# Ltbp4, Latent-transforming growth factor beta-binding protein 4, Rattus norvegicus

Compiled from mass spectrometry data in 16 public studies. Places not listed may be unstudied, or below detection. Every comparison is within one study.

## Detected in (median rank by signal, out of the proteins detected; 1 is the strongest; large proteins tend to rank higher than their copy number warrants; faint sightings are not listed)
  cerebrospinal fluid | no. 370 of 990 (1 study)
  heart | no. 840 of 4600 (5 studies, 790 to 1700)
  lung | no. 1200 of 7600 (2 studies, 670 to 1700)
  right atrium | no. 1300 of 5700 (1 study)
  left atrium | no. 1300 of 5600 (1 study)
  skeletal muscle | no. 1200 of 3400 (1 study)
  right ventricle | no. 1600 of 5300 (1 study)
  left ventricle | no. 1900 of 5400 (1 study)
  heart left ventricle | no. 1500 of 3300 (4 studies, 1200 to 1900)
  kidney | no. 3600 of 6500 (2 studies, 2800 to 4400)

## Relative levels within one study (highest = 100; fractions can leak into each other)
  right atrium 100, left atrium 83, right ventricle 65, left ventricle 47
  lung 100, skeletal muscle 46, testis 42, kidney 15

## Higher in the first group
  neonatal rat ventricular myocytes in culture | Tbx18 transduction vs GFP transduction | 1.3× (n=5)

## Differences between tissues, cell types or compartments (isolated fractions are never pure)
  femoral bone tissue of rats | defect callus with scaffold vs contralateral bone, diabetic rats, 21 days | 2× higher (n=4)
  heart tissue of rats | left atrium vs left ventricle | 1.8× higher (n=3)
  Rattus norvegicus | lung vs kidney | 6.2× higher (n=4)
  Rattus norvegicus | leg muscle vs kidney | 3.2× higher (n=4)
  Rattus norvegicus | testis vs kidney | 2.7× higher (n=4)